== Saccharomyces cerevisiae URA3 (Orotidine 5'-phosphate decarboxylase) ==

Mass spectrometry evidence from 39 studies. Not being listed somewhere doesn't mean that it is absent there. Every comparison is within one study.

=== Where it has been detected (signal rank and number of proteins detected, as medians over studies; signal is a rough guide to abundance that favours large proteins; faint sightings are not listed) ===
• cultured cells: #640 of 3400 (35 studies, middle half 380 to 880)
• meiotic cells: #900 of 2600 (1 study)

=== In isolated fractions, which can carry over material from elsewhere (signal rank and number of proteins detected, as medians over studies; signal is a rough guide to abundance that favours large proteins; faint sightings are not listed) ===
• cultured cells, cytosol: #280 of 2600 (1 study)
• cultured cells, soluble fraction: #410 of 2200 (2 studies, 390 to 430)
• cultured cells, 12,000 g pellet: #850 of 3600 (1 study)
• cultured cells, 24,000 g pellet: #850 of 3400 (1 study)
• cultured cells, 3,000 g pellet: #990 of 3900 (1 study)
• cultured cells, 1,000 g pellet: #1000 of 3900 (1 study)
• cultured cells, 6,000 g pellet: #1100 of 4000 (1 study)
• cultured cells, chromatin: #1200 of 4600 (1 study)

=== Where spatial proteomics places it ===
• cytosol: yeast cells

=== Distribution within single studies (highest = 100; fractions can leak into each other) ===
• fractions of cultured cells: cytosol 100, 3,000 g pellet 25, 1,000 g pellet 24, 6,000 g pellet 21, down to 78,000 g pellet 5

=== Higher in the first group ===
• nitrogen limitation (C/N 50) vs carbon limitation — Saccharomyces cerevisiae chemostat cultures at dilution rate 0.2 per hour — 1.6-fold (n=2)
• 42 °C for 60 min vs 25 °C, Hsf1-depleted Msn2/4-deleted cells — Saccharomyces cerevisiae cells — 5.3-fold (n=3)
• 37 °C for 60 min vs 25 °C, Hsf1-depleted Msn2/4-deleted cells — Saccharomyces cerevisiae cells — 4.5-fold (n=3)
• Hsf1 depletion with Msn2/Msn4 deletion vs wild type, at 37 °C for 60 min — Saccharomyces cerevisiae cells — 5.2-fold (n=3)
• 42 °C for 30 min vs 25 °C, control strain — Saccharomyces cerevisiae anchor-away strain cells — 4.5-fold (n=3); this study has 2 more such comparisons
• prior heat shock vs no heat shock, 1 h glucose starvation — haploid Saccharomyces cerevisiae cells grown in SCD medium — 1.6-fold (n=4)

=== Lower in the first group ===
• tunicamycin (4 h) vs untreated — wild-type Saccharomyces cerevisiae cells grown in SCD medium — 1.9-fold (n=4)
• ubc4 deletion vs wild type — exponentially growing Saccharomyces cerevisiae W303 cells in YEPD medium at 25 °C — 1.4-fold (n=3)
• 2 ug/ml tunicamycin (3 h) vs untreated — whole-cell homogenate of Saccharomyces cerevisiae (strain SSY122) cells grown in SCD medium — 1.5-fold (n=3)